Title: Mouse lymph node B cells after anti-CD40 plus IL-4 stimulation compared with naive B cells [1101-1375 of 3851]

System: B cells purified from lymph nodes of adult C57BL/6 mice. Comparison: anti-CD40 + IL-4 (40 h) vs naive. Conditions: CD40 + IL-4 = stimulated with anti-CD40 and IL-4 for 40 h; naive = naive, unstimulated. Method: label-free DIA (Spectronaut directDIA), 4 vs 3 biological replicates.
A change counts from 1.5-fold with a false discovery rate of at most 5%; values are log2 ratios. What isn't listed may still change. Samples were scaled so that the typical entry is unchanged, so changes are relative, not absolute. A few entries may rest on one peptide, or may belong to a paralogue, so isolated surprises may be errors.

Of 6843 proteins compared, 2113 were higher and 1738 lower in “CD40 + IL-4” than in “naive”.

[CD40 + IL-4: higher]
Gene name	Description	Log2 fold change	Same direction in	q
Rab3d	Ras-related protein Rab-3D	+1.9	4/4	0.0006
Gpbp1l1	Vasculin-like protein 1	+1.9	4/4	0.001
Coa3	Cytochrome c oxidase assembly factor 3 homolog, mitochondrial	+1.9	4/4	0.0007
Anapc10	Anaphase-promoting complex subunit 10	+1.9	4/4	0.009
Nop2	28S rRNA (cytosine-C(5))-methyltransferase	+1.9	4/4	6e-07
Sh3bp5	SH3 domain-binding protein 5	+1.9	4/4	0.0006
Zfp91	E3 ubiquitin-protein ligase ZFP91	+1.9	4/4	0.0007
Nufip2	FMR1-interacting protein NUFIP2	+1.9	4/4	5e-06
Rpl13a	Large ribosomal subunit protein uL13	+1.9	4/4	4e-06
Nip7	60S ribosome subunit biogenesis protein NIP7 homolog	+1.9	4/4	1e-06
Vti1a	Vesicle transport through interaction with t-SNAREs homolog 1A	+1.9	4/4	0.003
Slc4a7	Sodium bicarbonate cotransporter 3	+1.9	4/4	8e-05
Rbm43	RNA-binding protein 43	+1.9	4/4	0.0006
Mgrn1	E3 ubiquitin-protein ligase MGRN1	+1.9	4/4	0.01
Dnmt1	DNA (cytosine-5)-methyltransferase 1	+1.9	4/4	7e-07
Mapk8	Mitogen-activated protein kinase 8	+1.9	4/4	0.0008
Pelo	Protein pelota homolog	+1.9	4/4	0.0002
Marcksl1	MARCKS-related protein	+1.9	4/4	9e-06
Nudc	Nuclear migration protein nudC	+1.9	4/4	1e-06
Foxj3	Forkhead box protein J3	+1.9	4/4	0.0004
Ctps1	CTP synthase 1	+1.9	4/4	2e-05
Uck2	Uridine-cytidine kinase 2	+1.9	4/4	9e-05
Abcf2	ATP-binding cassette sub-family F member 2	+1.9	4/4	5e-07
Gde1	Glycerophosphodiester phosphodiesterase 1	+1.9	4/4	0.0003
Rpl29	Large ribosomal subunit protein eL29	+1.9	4/4	4e-06
Snap47	Synaptosomal-associated protein 47	+1.9	4/4	1e-05
Lnpk	Endoplasmic reticulum junction formation protein lunapark	+1.9	4/4	2e-06
Gaa	Lysosomal alpha-glucosidase	+1.9	4/4	2e-05
Mterf4	Transcription termination factor 4, mitochondrial	+1.9	4/4	0.002
Utp3	Something about silencing protein 10	+1.9	4/4	0.002
Yaf2	YY1-associated factor 2	+1.8	4/4	0.0001
Gphn	Gephyrin	+1.8	4/4	2e-06
Cox16	Cytochrome c oxidase assembly protein COX16 homolog, mitochondrial	+1.8	4/4	3e-05
Tmem167a	Protein kish-A	+1.8	4/4	7e-05
Lpcat4	Lysophospholipid acyltransferase LPCAT4	+1.8	4/4	0.0009
Rpl32	Large ribosomal subunit protein eL32	+1.8	4/4	0.0001
Sdf2l1	Stromal cell-derived factor 2-like protein 1	+1.8	4/4	4e-06
Gstcd	Glutathione S-transferase C-terminal domain-containing protein	+1.8	3/3	0.002
Cebpz	CCAAT/enhancer-binding protein zeta	+1.8	4/4	1e-06
Arfip2	Arfaptin-2	+1.8	4/4	0.0006
Larp4b	La-related protein 4B	+1.8	4/4	2e-06
Znhit2	Zinc finger HIT domain-containing protein 2	+1.8	4/4	0.008
Pex1	Peroxisomal ATPase PEX1	+1.8	4/4	0.03
Serbp1	SERPINE1 mRNA-binding protein 1	+1.8	4/4	7e-07
Igtp	Immunity-related GTPase family M protein 3	+1.8	4/4	4e-05
Cbx4	E3 SUMO-protein ligase CBX4	+1.8	4/4	0.001
Mipep	Mitochondrial intermediate peptidase	+1.8	4/4	9e-06
Bzw2	eIF5-mimic protein 1	+1.8	4/4	1e-05
Mrps6	Small ribosomal subunit protein bS6m	+1.8	4/4	8e-06
Ftsj1	tRNA (cytidine(32)/guanosine(34)-2'-O)-methyltransferase	+1.8	4/4	0.0002
Rab8b	Ras-related protein Rab-8B	+1.8	4/4	4e-06
Ppp1r16b	Protein phosphatase 1 regulatory inhibitor subunit 16B	+1.8	4/4	0.004
E2f4	Transcription factor E2F4	+1.8	4/4	5e-06
Nck2	Cytoplasmic protein NCK2	+1.8	4/4	0.002
Eef1b	Elongation factor 1-beta	+1.8	4/4	2e-06
Usp22	Ubiquitin carboxyl-terminal hydrolase 22	+1.8	4/4	0.001
Samd4b	Protein Smaug homolog 2	+1.8	4/4	7e-05
Ogfod3	2-oxoglutarate and iron-dependent oxygenase domain-containing protein 3	+1.8	4/4	9e-05
Clpx	ATP-dependent clpX-like chaperone, mitochondrial	+1.8	4/4	2e-05
G3bp2	Ras GTPase-activating protein-binding protein 2	+1.8	4/4	3e-06
Hypk	Huntingtin-interacting protein K	+1.8	4/4	3e-05
Ipo4	Importin-4	+1.8	4/4	5e-06
Casp3	Caspase-3	+1.8	4/4	0.0002
Rint1	RAD50-interacting protein 1	+1.8	4/4	1e-05
Atxn7l3	Ataxin-7-like protein 3	+1.8	4/4	0.02
Lap3	Cytosol aminopeptidase	+1.8	4/4	4e-06
Rlf	A2A7Rearranged L-myc fusion sequence	+1.8	4/4	0.005
Ric1	Guanine nucleotide exchange factor subunit RIC1	+1.8	4/4	0.0007
Caprin1	Caprin-1	+1.8	4/4	2e-06
Hmgn3	High mobility group nucleosome-binding domain-containing protein 3	+1.8	4/4	2e-05
Cox15	Heme A synthase COX15	+1.8	4/4	6e-05
Mbnl3	Muscleblind-like protein 3	+1.8	4/4	0.0006
Helz	Probable helicase with zinc finger domain	+1.8	4/4	0.0001
Ubl3	Ubiquitin-like protein 3	+1.8	4/4	0.0006
Hemgn	Hemogen	+1.8	4/4	0.003
Gosr1	Golgi SNAP receptor complex member 1	+1.8	4/4	0.0009
Fbxl6	F-box/LRR-repeat protein 6	+1.8	4/4	0.004
Cars1	Cysteine--tRNA ligase, cytoplasmic	+1.8	4/4	1e-05
Prmt6	Protein arginine N-methyltransferase 6	+1.8	4/4	0.0002
Atr	Serine/threonine-protein kinase ATR	+1.8	4/4	0.008
Klhl18	Kelch-like protein 18	+1.8	4/4	0.001
Ccdc43	Coiled-coil domain-containing protein 43	+1.8	4/4	0.001
Aars2	Alanine--tRNA ligase, mitochondrial	+1.8	4/4	1e-05
Gtpbp10	GTP-binding protein 10	+1.8	4/4	7e-05
Tfb1m	Dimethyladenosine transferase 1, mitochondrial	+1.8	4/4	0.0003
Faap100	Fanconi anemia core complex-associated protein 100	+1.8	4/4	0.004
Bet1l	BET1-like protein	+1.8	4/4	0.001
Rttn	Rotatin	+1.8	4/4	0.03
Pcgf6	Polycomb group RING finger protein 6	+1.8	4/4	0.0002
Ino80d	INO80 complex subunit D	+1.8	4/4	0.002
Imp3	U3 small nucleolar ribonucleoprotein protein IMP3	+1.8	4/4	3e-05
Rpl26	Large ribosomal subunit protein uL24	+1.8	4/4	3e-06
Txn	Thioredoxin	+1.8	4/4	0.0001
H2-T23	H-2 class I histocompatibility antigen, D-37 alpha chain	+1.8	4/4	2e-06
Prmt3	Protein arginine N-methyltransferase 3	+1.7	4/4	0.006
Imp4	U3 small nucleolar ribonucleoprotein protein IMP4	+1.7	4/4	2e-06
Ucp2	Dicarboxylate carrier UCP2	+1.7	4/4	0.0003
Ttc27	Tetratricopeptide repeat protein 27	+1.7	4/4	4e-06
Mrpl57	Large ribosomal subunit protein mL63	+1.7	4/4	4e-05
Shmt1	Serine hydroxymethyltransferase, cytosolic	+1.7	4/4	5e-05
Sac3d1	SAC3 domain-containing protein 1	+1.7	4/4	0.01
Fam98a	Protein FAM98A	+1.7	4/4	1e-05
Taf12	Transcription initiation factor TFIID subunit 12	+1.7	4/4	0.001
Ube2d3	Ubiquitin-conjugating enzyme E2 D3	+1.7	4/4	0.01
Gemin4	Q3Gem-associated protein 4	+1.7	4/4	5e-06
Zrsr2	U2 small nuclear ribonucleoprotein auxiliary factor 35 kDa subunit-related protein 2	+1.7	4/4	0.0004
Rhot2	Mitochondrial Rho GTPase 2	+1.7	4/4	0.0004
Sos1	Son of sevenless homolog 1	+1.7	4/4	2e-05
Tex30	Testis-expressed protein 30	+1.7	4/4	9e-05
Rnf115	E3 ubiquitin-protein ligase RNF115	+1.7	4/4	6e-05
Dhodh	Dihydroorotate dehydrogenase (quinone), mitochondrial	+1.7	4/4	1e-05
Tcf25	Ribosome quality control complex subunit TCF25	+1.7	4/4	0.0007
Naa20	N-alpha-acetyltransferase 20	+1.7	4/4	0.0002
Gfm1	Elongation factor G, mitochondrial	+1.7	4/4	4e-06
Rpl35	Large ribosomal subunit protein uL29	+1.7	4/4	3e-06
Ero1a	ERO1-like protein alpha	+1.7	4/4	0.0006
Chka	Choline kinase alpha	+1.7	4/4	0.05
Galns	N-acetylgalactosamine-6-sulfatase	+1.7	4/4	0.0004
Slc31a1	High affinity copper uptake protein 1	+1.7	4/4	2e-05
Nfx1	Transcriptional repressor NF-X1	+1.7	4/4	5e-05
Katnb1	Katanin p80 WD40 repeat-containing subunit B1	+1.7	4/4	0.0004
St6gal1	Beta-galactoside alpha-2,6-sialyltransferase 1	+1.7	4/4	5e-05
Tmed8	Protein TMED8	+1.7	4/4	3e-06
Tcf3	Transcription factor E2-alpha	+1.7	4/4	0.0001
Dnase2	Deoxyribonuclease-2-alpha	+1.7	4/4	0.01
H2-DMb1	Class II histocompatibility antigen, M beta 1 chain	+1.7	4/4	2e-05
Msto1	Protein misato homolog 1	+1.7	4/4	4e-06
Nol11	Nucleolar protein 11	+1.7	4/4	2e-06
Rpl7	Large ribosomal subunit protein uL30	+1.7	4/4	2e-06
Ipo11	Importin-11	+1.7	4/4	0.0002
Rrp1	Ribosomal RNA processing protein 1 homolog A	+1.7	4/4	0.002
Rps27	Small ribosomal subunit protein eS27	+1.7	4/4	5e-07
Mettl2	tRNA N(3)-cytidine methyltransferase METTL2	+1.7	4/4	0.0007
Setd6	N-lysine methyltransferase SETD6	+1.7	4/4	0.0008
Cdc123	Translation initiation factor eIF2 assembly protein	+1.7	4/4	1e-05
Csde1	Cold shock domain-containing protein E1	+1.7	4/4	8e-07
Zc3h12c	Probable ribonuclease ZC3H12C	+1.7	4/4	0.001
Uqcc2	Ubiquinol-cytochrome c reductase complex assembly factor 2	+1.7	4/4	0.0004

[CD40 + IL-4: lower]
Gene	Name	Log2 fold change	Same direction in	q
Hsd17b11	Estradiol 17-beta-dehydrogenase 11	-1.7	4/4	1e-05
H3c2	Histone H3.2	-1.7	3/3	0.008
Zbtb14	Zinc finger and BTB domain-containing protein 14	-1.7	4/4	2e-05
Srbd1	S1 RNA-binding domain-containing protein 1	-1.7	4/4	1e-06
Ivd	Isovaleryl-CoA dehydrogenase, mitochondrial	-1.7	4/4	2e-06
Ripk2	Receptor-interacting serine/threonine-protein kinase 2	-1.7	4/4	1e-05
Taldo1	Transaldolase	-1.7	4/4	6e-07
Rbmxl1	RNA binding motif protein, X-linked-like-1	-1.7	4/4	0.002
Parp1	Poly [ADP-ribose] polymerase 1	-1.7	4/4	2e-06
Ccdc127	Coiled-coil domain-containing protein 127	-1.7	4/4	2e-05
Myo18a	Unconventional myosin-XVIIIa	-1.7	4/4	1e-05
Ephx1	Epoxide hydrolase 1	-1.7	4/4	4e-05
Itpr3	Inositol 1,4,5-trisphosphate-gated calcium channel ITPR3	-1.7	4/4	2e-06
Ezr	Ezrin	-1.7	4/4	1e-06
Elof1	Transcription elongation factor 1 homolog	-1.7	4/4	2e-05
Acot2	Acyl-coenzyme A thioesterase 2, mitochondrial	-1.7	4/4	2e-06
Fam107b	Protein FAM107B	-1.7	4/4	1e-05
Dffa	DNA fragmentation factor subunit alpha	-1.7	4/4	7e-05
Map4k2	Mitogen-activated protein kinase kinase kinase kinase 2	-1.7	4/4	5e-06
Tmsb10	Thymosin beta-10	-1.7	4/4	3e-05
Sp100	Nuclear autoantigen Sp-100	-1.7	4/4	3e-06
Fth1	Ferritin heavy chain	-1.7	4/4	4e-06
Szt2	KICSTOR complex protein SZT2	-1.7	4/4	0.0006
Cmpk1	UMP-CMP kinase	-1.7	4/4	2e-06
Gxylt1	Glucoside xylosyltransferase 1	-1.7	4/4	0.0004
Kxd1	KxDL motif-containing protein 1	-1.7	3/3	0.001
Pip4p2	Type 2 phosphatidylinositol 4,5-bisphosphate 4-phosphatase	-1.7	4/4	0.02
Ap1ar	AP1AR	-1.7	2/2	0.02
Hmga1	High mobility group protein HMG-I/HMG-Y	-1.7	4/4	3e-06
Eef2k	Eukaryotic elongation factor 2 kinase	-1.7	2/2	0.001
Padi2	Protein-arginine deiminase type-2	-1.7	4/4	0.02
Samd9l	Sterile alpha motif domain-containing protein 9-like	-1.7	4/4	0.0008
Gripap1	GRIP1-associated protein 1	-1.7	4/4	3e-06
Hmgn1	Non-histone chromosomal protein HMG-14	-1.7	4/4	0.003
Pcmtd1	Protein-L-isoaspartate O-methyltransferase domain-containing protein 1	-1.7	4/4	0.02
Klf2	Krueppel-like factor 2	-1.7	4/4	0.009
Itga4	Integrin alpha-4	-1.7	4/4	6e-06
Park7	Parkinson disease protein 7 homolog	-1.7	4/4	2e-06
Lmnb1	Lamin-B1	-1.7	4/4	6e-06
Camk1d	Calcium/calmodulin-dependent protein kinase type 1D	-1.7	4/4	0.0005
Pctp	Phosphatidylcholine transfer protein	-1.7	4/4	7e-05
Nfya	Nuclear transcription factor Y subunit alpha	-1.7	4/4	9e-06
Cbr1	Carbonyl reductase [NADPH] 1	-1.7	4/4	2e-06
Mtr	Methionine synthase	-1.7	4/4	3e-05
Cd36	Platelet glycoprotein 4	-1.7	2/2	0.02
Parp3	Protein mono-ADP-ribosyltransferase PARP3	-1.7	4/4	9e-06
Macrod1	ADP-ribose glycohydrolase MACROD1	-1.7	4/4	8e-05
H1-6	Histone H1t	-1.7	4/4	0.007
Gmeb1	Glucocorticoid modulatory element-binding protein 1	-1.7	4/4	4e-06
Csad	Cysteine sulfinic acid decarboxylase	-1.7	4/4	0.0009
Daxx	Death domain-associated protein 6	-1.7	4/4	4e-05
Ifrd1	Interferon-related developmental regulator 1	-1.7	3/3	0.0004
Map2k6	Dual specificity mitogen-activated protein kinase kinase 6	-1.6	4/4	0.0002
Capns1	Calpain small subunit 1	-1.6	4/4	0.0005
Vasp	Vasodilator-stimulated phosphoprotein	-1.6	4/4	2e-06
Rps6kb2	Ribosomal protein S6 kinase beta-2	-1.6	4/4	3e-05
Rubcnl	Protein associated with UVRAG as autophagy enhancer	-1.6	4/4	0.0001
Lsp1	Lymphocyte-specific protein 1	-1.6	4/4	4e-06
Rtp4	Receptor-transporting protein 4	-1.6	3/3	0.002
Hadh	Hydroxyacyl-coenzyme A dehydrogenase, mitochondrial	-1.6	4/4	8e-06
Scly	Selenocysteine lyase	-1.6	4/4	9e-06
Traf5	TNF receptor-associated factor 5	-1.6	4/4	4e-06
Hdac10	Polyamine deacetylase HDAC10	-1.6	4/4	2e-05
F2	Prothrombin	-1.6	4/4	0.001
Ttc14	Tetratricopeptide repeat protein 14	-1.6	3/3	0.007
Pdpr	Pyruvate dehydrogenase phosphatase regulatory subunit, mitochondrial	-1.6	4/4	9e-05
Fadd	FAS-associated death domain protein	-1.6	4/4	8e-05
Zfand1	AN1-type zinc finger protein 1	-1.6	4/4	0.03
Ndufa1	NADH dehydrogenase [ubiquinone] 1 alpha subcomplex subunit 1	-1.6	4/4	0.0002
Engase	Cytosolic endo-beta-N-acetylglucosaminidase	-1.6	4/4	3e-05
Fech	Ferrochelatase, mitochondrial	-1.6	4/4	5e-06
Tpmt	Thiopurine S-methyltransferase	-1.6	4/4	0.002
Tmem43	Transmembrane protein 43	-1.6	4/4	7e-06
Csgalnact2	Chondroitin sulfate N-acetylgalactosaminyltransferase 2	-1.6	3/3	0.007
Prkcb	Protein kinase C beta type	-1.6	4/4	3e-06
Glyr1	Cytokine-like nuclear factor N-PAC	-1.6	4/4	2e-06
Nipsnap2	Protein NipSnap homolog 2	-1.6	4/4	2e-05
H1-0	Histone H1.0	-1.6	4/4	4e-06
Afg1l	AFG1-like ATPase	-1.6	2/2	0.0009
Lypla2	Acyl-protein thioesterase 2	-1.6	4/4	6e-05
H3c1	Histone H3.1	-1.6	4/4	4e-06
Alg10b	Dol-P-Glc:Glc(2)Man(9)GlcNAc(2)-PP-Dol alpha-1,2-glucosyltransferase	-1.6	4/4	0.0002
Cpne1	Copine-1	-1.6	4/4	8e-06
Itih3	Inter-alpha-trypsin inhibitor heavy chain H3	-1.6	4/4	0.003
Eml2	Echinoderm microtubule-associated protein-like 2	-1.6	4/4	3e-06
Tsnax	Translin-associated protein X	-1.6	4/4	4e-06
Syne3	Nesprin-3	-1.6	4/4	5e-06
Stk10	Serine/threonine-protein kinase 10	-1.6	4/4	7e-06
Btla	B- and T-lymphocyte attenuator	-1.6	4/4	9e-06
Ostf1	Osteoclast-stimulating factor 1	-1.6	4/4	1e-05
Rps6ka4	Ribosomal protein S6 kinase alpha-4	-1.6	4/4	2e-05
Rab4b	Ras-related protein Rab-4B	-1.6	4/4	2e-05
Cobll1	Cordon-bleu protein-like 1	-1.6	4/4	3e-05
Cd180	CD180 antigen	-1.6	4/4	2e-05
Chd2	Chromodomain-helicase-DNA-binding protein 2	-1.6	4/4	3e-06
Abi3	ABI gene family member 3	-1.6	4/4	2e-05
Dag1	Dystroglycan 1	-1.6	4/4	0.0005
Znf22	Zinc finger protein 22	-1.6	4/4	1e-05
Galt	Galactose-1-phosphate uridylyltransferase	-1.6	4/4	2e-05
Otud1	OTU domain-containing protein 1	-1.6	4/4	0.02
Myh14	Myosin-14	-1.6	4/4	0.001
Idh1	Isocitrate dehydrogenase [NADP] cytoplasmic	-1.6	4/4	7e-06
Cnn3	Calponin-3	-1.6	4/4	8e-07
Cfl2	Cofilin-2	-1.6	2/2	0.007
Gba2	Non-lysosomal glucosylceramidase	-1.6	4/4	0.0008
Atp2a3	Sarcoplasmic/endoplasmic reticulum calcium ATPase 3	-1.6	4/4	1e-05
Tmppe	D3Transmembrane protein with metallophosphoesterase domain	-1.6	4/4	6e-05
Lgals3	Galectin-3	-1.6	4/4	0.0004
Lyn	Tyrosine-protein kinase Lyn	-1.6	4/4	8e-06
Kcnab2	Voltage-gated potassium channel subunit beta-2	-1.6	4/4	7e-06
Stk17b	Serine/threonine-protein kinase 17B	-1.6	4/4	5e-06
Ccsap	Centriole, cilia and spindle-associated protein	-1.6	3/3	0.0003
Napg	Gamma-soluble NSF attachment protein	-1.6	4/4	8e-06
Kat6a	Histone acetyltransferase KAT6A	-1.6	4/4	4e-06
Anxa11	Annexin A11	-1.6	4/4	1e-06
Rnf169	E3 ubiquitin-protein ligase RNF169	-1.6	4/4	0.0008
Dcps	m7GpppX diphosphatase	-1.6	4/4	2e-06
Hectd3	E3 ubiquitin-protein ligase HECTD3	-1.6	4/4	3e-06
Cbx1	Chromobox protein homolog 1	-1.5	4/4	2e-06
H2ac21	Histone H2A type 2-B	-1.5	4/4	0.002
Gdi1	Rab GDP dissociation inhibitor alpha	-1.5	4/4	8e-06
Pacs1	Phosphofurin acidic cluster sorting protein 1	-1.5	4/4	2e-06
Eogt	EGF domain-specific O-linked N-acetylglucosamine transferase	-1.5	4/4	0.0004
Ctps2	CTP synthase 2	-1.5	4/4	7e-06
Samhd1	Deoxynucleoside triphosphate triphosphohydrolase SAMHD1	-1.5	4/4	2e-06
Blvrb	Flavin reductase (NADPH)	-1.5	4/4	4e-06
Serpind1	Heparin cofactor 2	-1.5	4/4	0.001
Tomm40l	Mitochondrial import receptor subunit TOM40B	-1.5	4/4	0.0002
Eif4ebp2	Eukaryotic translation initiation factor 4E-binding protein 2	-1.5	4/4	0.008
Ddx55	ATP-dependent RNA helicase DDX55	-1.5	4/4	1e-05
Pip4k2a	Phosphatidylinositol 5-phosphate 4-kinase type-2 alpha	-1.5	4/4	5e-05
Arhgdib	Rho GDP-dissociation inhibitor 2	-1.5	4/4	2e-05
Hmgcl	Hydroxymethylglutaryl-CoA lyase, mitochondrial	-1.5	4/4	3e-06
Inppl1	Phosphatidylinositol 3,4,5-trisphosphate 5-phosphatase 2	-1.5	4/4	0.007
Gpd2	Glycerol-3-phosphate dehydrogenase, mitochondrial	-1.5	4/4	2e-06
Tmx3	Protein disulfide-isomerase TMX3	-1.5	4/4	4e-06
Arhgap24	Rho GTPase-activating protein 24	-1.5	4/4	0.001